Equus caballus HNRNPF – Heteroous nuclear ribonucleoprotein F [F6X7G5]

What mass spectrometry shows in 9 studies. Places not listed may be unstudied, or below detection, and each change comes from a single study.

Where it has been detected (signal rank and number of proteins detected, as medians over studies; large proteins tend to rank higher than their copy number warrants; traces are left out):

* myofibroblasts — rank 460 of 3200 (1 study)
* yolk sac fluid — rank 270 of 660 (1 study)
* synovial fluid — rank 340 of 670 (1 study)
* common digital extensor tendon — rank 1200 of 3800 (1 study)
* endometrium — rank 930 of 2000 (1 study)
* superficial digital flexor tendon — rank 1400 of 4600 (1 study)
* deep digital flexor tendon — rank 1500 of 3900 (1 study)
* articular cartilage — rank 1400 of 3000 (1 study)
* left ventricle — rank 2100 of 4500 (1 study)
* right ventricle — rank 2100 of 4600 (1 study)
* right atrium — rank 2100 of 3900 (2 studies, 2000 to 2300)
* left atrium — rank 2000 of 3100 (3 studies, 1700 to 2300)